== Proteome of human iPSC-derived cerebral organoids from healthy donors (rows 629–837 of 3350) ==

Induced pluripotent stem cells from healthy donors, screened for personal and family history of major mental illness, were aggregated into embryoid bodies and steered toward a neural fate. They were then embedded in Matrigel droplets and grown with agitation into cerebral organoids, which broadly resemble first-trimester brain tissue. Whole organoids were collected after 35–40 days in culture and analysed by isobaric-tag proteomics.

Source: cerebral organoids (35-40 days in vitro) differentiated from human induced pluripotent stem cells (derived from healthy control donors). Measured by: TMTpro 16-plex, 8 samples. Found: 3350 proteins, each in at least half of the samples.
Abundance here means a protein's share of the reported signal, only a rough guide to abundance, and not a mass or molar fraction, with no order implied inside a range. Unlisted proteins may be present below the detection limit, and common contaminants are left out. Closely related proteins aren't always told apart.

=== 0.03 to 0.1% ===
  ACIN1 Apoptotic chromatin condensation inducer in the nucleus
  ACP1 Low molecular weight phosphotyrosine protein phosphatase
  ACTL6A/ACTL6B Actin-like protein 6A
  ADD1 Alpha-adducin
  AIMP1 Aminoacyl tRNA synthase complex-interacting multifunctional protein 1
  ALDH18A1 Delta-1-pyrroline-5-carboxylate synthase
  AP2M1 AP-2 complex subunit mu
  APMAP Adipocyte plasma membrane-associated protein
  ARCN1 Coatomer subunit delta
  ARPC1A Actin-related protein 2/3 complex subunit 1A
  ATP6V1A V-type proton ATPase catalytic subunit A
  CACYBP Calcyclin-binding protein
  CKAP5 Cytoskeleton-associated protein 5
  COPS2 COP9 signalosome complex subunit 2
  CSNK2A1/CSNK2A3 Casein kinase II subunit alpha
  CUL3 Cullin-3
  DBI Acyl-CoA-binding protein
  DBNL Drebrin-like protein
  DLAT Dihydrolipoyllysine-residue acetyltransferase component of pyruvate dehydrogenase complex, mitochondrial
  DTYMK Thymidylate kinase
  DYNC1I2 Cytoplasmic dynein 1 intermediate chain 2
  DYNC1LI1 Cytoplasmic dynein 1 light intermediate chain 1
  DYNLL1 Dynein light chain 1, cytoplasmic
  ECHS1 Enoyl-CoA hydratase, mitochondrial
  EIF3D Eukaryotic translation initiation factor 3 subunit D
  EIF3I Eukaryotic translation initiation factor 3 subunit I
  EIF4H Eukaryotic translation initiation factor 4H
  ERP29 Endoplasmic reticulum resident protein 29
  ERP44 Endoplasmic reticulum resident protein 44
  FARSB Phenylalanine--tRNA ligase beta subunit
  FHL1 Four and a half LIM domains protein 1
  FKBP3 Peptidyl-prolyl cis-trans isomerase FKBP3
  GATD3 Glutamine amidotransferase-like class 1 domain-containing protein 3, mitochondrial
  GFPT1 Glutamine--fructose-6-phosphate aminotransferase [isomerizing] 1
  GSS Glutathione synthetase
  H1-0 Histone H1.0
  HDAC2 Histone deacetylase 2
  HDGF Hepatoma-derived growth factor
  HMGB2 High mobility group protein B2
  HMGB3 High mobility group protein B3
  HNRNPF Heterogeneous nuclear ribonucleoprotein F
  HUWE1 E3 ubiquitin-protein ligase HUWE1
  IGF2R Cation-independent mannose-6-phosphate receptor
  IPO9 Importin-9
  KTN1 Kinectin
  LMAN2 Vesicular integral-membrane protein VIP36
  LRP1/LRP1B Prolow-density lipoprotein receptor-related protein 1
  LRRC59 Leucine-rich repeat-containing protein 59
  MAGED2/TRO Melanoma-associated antigen D2
  MFAP2 Microfibrillar-associated protein 2
  MIF Macrophage migration inhibitory factor
  MLEC Malectin
  MSH6 DNA mismatch repair protein Msh6
  MYEF2 Myelin expression factor 2
  NEFM Neurofilament medium polypeptide
  NNT NAD(P) transhydrogenase, mitochondrial
  NPC2 NPC intracellular cholesterol transporter 2
  NUCB1 Nucleobindin-1
  PAK2 Serine/threonine-protein kinase PAK 2
  PRCP Lysosomal Pro-X carboxypeptidase
  PRDX5 Peroxiredoxin-5, mitochondrial
  PRPH Peripherin
  PRPS1/PRPS2/PRPS1L1 Ribose-phosphate pyrophosphokinase 1
  PSMA5 Proteasome subunit alpha type-5
  PSMA7 Proteasome subunit alpha type-7
  PSMD6 26S proteasome non-ATPase regulatory subunit 6
  PSMD8 26S proteasome non-ATPase regulatory subunit 8
  PTGES3 Prostaglandin E synthase 3
  PTPA Serine/threonine-protein phosphatase 2A activator
  PUF60 Poly(U)-binding-splicing factor PUF60
  QDPR Dihydropteridine reductase
  RBM14 RNA-binding protein 14
  RBM4/RBM4B RNA-binding protein 4
  RO60 RNA-binding protein RO60
  RPA1 Replication protein A 70 kDa DNA-binding subunit
  RPL15 Large ribosomal subunit protein eL15
  RPL22/RPL22L1 Large ribosomal subunit protein eL22
  RPL27A Large ribosomal subunit protein uL15
  RPL29 Large ribosomal subunit protein eL29
  RPL30 Large ribosomal subunit protein eL30
  RPS19 Small ribosomal subunit protein eS19
  RPS20 Small ribosomal subunit protein uS10
  RPS7 Small ribosomal subunit protein eS7
  RTN1 Reticulon-1
  S100A11 Protein S100-A11
  SARNP SAP domain-containing ribonucleoprotein
  SARS1 Serine--tRNA ligase, cytoplasmic
  SART3 Spliceosome associated factor 3, U4/U6 recycling protein
  SCRN1 Secernin-1
  SDHA Succinate dehydrogenase [ubiquinone] flavoprotein subunit, mitochondrial
  SLC25A1 Tricarboxylate transport protein, mitochondrial
  SLC3A2 Amino acid transporter heavy chain SLC3A2
  SMARCE1 SWI/SNF-related matrix-associated actin-dependent regulator of chromatin subfamily E member 1
  SNRNP40 U5 small nuclear ribonucleoprotein 40 kDa protein
  SNRPA U1 small nuclear ribonucleoprotein A
  SNU13 NHP2-like protein 1
  SRP68 Signal recognition particle subunit SRP68
  SRRT Serrate RNA effector molecule homolog
  SRSF7 Serine/arginine-rich splicing factor 7
  SUCLG1 Succinate--CoA ligase [ADP/GDP-forming] subunit alpha, mitochondrial
  TAGLN2 Transgelin-2
  TBCB Tubulin-folding cofactor B
  TIA1 Cytotoxic granule associated RNA binding protein TIA1
  TMA7/TMA7B Translation machinery-associated protein 7
  TNPO1 Transportin-1
  TOMM70 Mitochondrial import receptor subunit TOM70
  TXNDC5 Thioredoxin domain-containing protein 5
  U2AF1/U2AF1L4 Splicing factor U2AF 35 kDa subunit
  UBA2 SUMO-activating enzyme subunit 2
  UBE2I SUMO-conjugating enzyme UBC9
  UBE2L3/UBE2L5 Ubiquitin-conjugating enzyme E2 L3
  UBE2V1 Ubiquitin-conjugating enzyme E2 variant 1
  UPF1 Regulator of nonsense transcripts 1
  VAPB Vesicle-associated membrane protein-associated protein B/C
  VAT1 Synaptic vesicle membrane protein VAT-1 homolog
  YWHAB 14-3-3 protein beta/alpha

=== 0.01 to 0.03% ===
  ACY1 Aminoacylase-1
  ADI1 Acireductone dioxygenase
  AK1 Adenylate kinase isoenzyme 1
  ANP32E Acidic leucine-rich nuclear phosphoprotein 32 family member E
  ASMTL Probable bifunctional dTTP/UTP pyrophosphatase/methyltransferase protein
  ATP5F1C ATP synthase F(1) complex subunit gamma, mitochondrial
  ATP5PB ATP synthase peripheral stalk subunit b, mitochondrial
  BCAT1 Branched-chain-amino-acid aminotransferase, cytosolic
  CA2 Carbonic anhydrase 2
  CAPN1 Calpain-1 catalytic subunit
  CFL2 Cofilin-2
  CIRBP Cold-inducible RNA-binding protein
  COL18A1 Collagen alpha-1(XVIII) chain
  CPNE1 Copine-1
  CSNK2B Casein kinase II subunit beta
  CTNND1 Catenin delta-1
  CTTN Src substrate cortactin
  DDAH1 N(G),N(G)-dimethylarginine dimethylaminohydrolase 1
  DDT/DDTL D-dopachrome decarboxylase
  DNAJB1/DNAJB4 DnaJ homolog subfamily B member 1
  DSTN Destrin
  DYNLL2 Dynein light chain 2, cytoplasmic
  EIF1AX/EIF1AY Eukaryotic translation initiation factor 1A, X-chromosomal
  EIF3H Eukaryotic translation initiation factor 3 subunit H
  EIF3M Eukaryotic translation initiation factor 3 subunit M
  EIF4E/EIF4E1B Eukaryotic translation initiation factor 4E
  EIF5 Eukaryotic translation initiation factor 5
  EIF5B Eukaryotic translation initiation factor 5B
  ENAH Protein enabled homolog
  ERGIC1 Endoplasmic reticulum-Golgi intermediate compartment protein 1
  ETFB Electron transfer flavoprotein subunit beta
  FBL rRNA 2'-O-methyltransferase fibrillarin
  GCN1 Stalled ribosome sensor GCN1
  GNAS/GNAL Guanine nucleotide-binding protein G(s) subunit alpha isoforms short
  GNS N-acetylglucosamine-6-sulfatase
  GSTM2 Glutathione S-transferase Mu 2
  HCFC1/HCFC2 Host cell factor 1
  LMAN1 Protein ERGIC-53
  LSM3 U6 snRNA-associated Sm-like protein LSm3
  LYPLA2 Acyl-protein thioesterase 2
  MANF Mesencephalic astrocyte-derived neurotrophic factor
  MAT2A S-adenosylmethionine synthase isoform type-2
  MCM4/MCM8 DNA replication licensing factor MCM4
  MCTS1 Malignant T-cell-amplified sequence 1
  MYO6 Unconventional myosin-VI
  NAMPT Nicotinamide phosphoribosyltransferase
  NAPA Alpha-soluble NSF attachment protein
  NEFL Neurofilament light polypeptide
  NUCKS1 Nuclear ubiquitous casein and cyclin-dependent kinase substrate 1
  NUDT21 Cleavage and polyadenylation specificity factor subunit 5
  NUP205 Nuclear pore complex protein Nup205
  OTUB1 Ubiquitin thioesterase OTUB1
  OXSR1 Serine/threonine-protein kinase OSR1
  PAPSS1 Bifunctional 3'-phosphoadenosine 5'-phosphosulfate synthase 1
  PLD3 5'-3' exonuclease PLD3
  PNP Purine nucleoside phosphorylase
  PPP5C Serine/threonine-protein phosphatase 5
  PRDX4 Peroxiredoxin-4
  PRPF19 Pre-mRNA-processing factor 19
  PSMB3 Proteasome subunit beta type-3
  PSME1 Proteasome activator complex subunit 1
  PSME3 Proteasome activator complex subunit 3
  RAD23B UV excision repair protein RAD23 homolog B
  RAP1B/RAP1BL Ras-related protein Rap-1b
  RBM39 RNA-binding protein 39
  RNPEP Aminopeptidase B
  RPL17 Large ribosomal subunit protein uL22
  RPL21 Large ribosomal subunit protein eL21
  RPL34 Large ribosomal subunit protein eL34
  RPL36 Large ribosomal subunit protein eL36
  RPN2 Dolichyl-diphosphooligosaccharide--protein glycosyltransferase subunit 2
  RPS10
  RPS12 Small ribosomal subunit protein eS12
  RPS17 Small ribosomal subunit protein eS17
  RPS26/RPS26P11 Small ribosomal subunit protein eS26
  RRM1 Ribonucleoside-diphosphate reductase large subunit
  RSL1D1 Ribosomal L1 domain-containing protein 1
  RTN4 Reticulon-4
  SAR1A Small COPII coat GTPase SAR1A
  SEC22B Vesicle-trafficking protein SEC22b
  SEC61A1/SEC61A2 Protein transport protein Sec61 subunit alpha isoform 1
  SEPTIN3 Neuronal-specific septin-3
  SF3A3 Splicing factor 3A subunit 3
  SNRPD3 Small nuclear ribonucleoprotein Sm D3
  SRSF9 Serine/arginine-rich splicing factor 9
  SSBP1 Single-stranded DNA-binding protein, mitochondrial
  STK26 Serine/threonine-protein kinase 26
  TCERG1/TCERG1L Transcription elongation regulator 1
  THRAP3 Thyroid hormone receptor-associated protein 3
  TUBB2A Tubulin beta-2A chain
  UQCRC2 Cytochrome b-c1 complex subunit 2, mitochondrial
  VDAC3 Non-selective voltage-gated ion channel VDAC3
  YBX1/YBX3/YBX2 Y-box-binding protein 1